Mytilus galloprovincialis MGAL_10B092239B, Probable glutamine--tRNA ligase

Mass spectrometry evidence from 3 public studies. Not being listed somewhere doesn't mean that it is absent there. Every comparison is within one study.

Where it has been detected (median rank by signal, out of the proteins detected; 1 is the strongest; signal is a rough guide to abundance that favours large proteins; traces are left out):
* oocytes | #440 of 2700 (1 study)
* gill | #590 of 3600 (1 study)
* hemocytes | #680 of 1100 (1 study)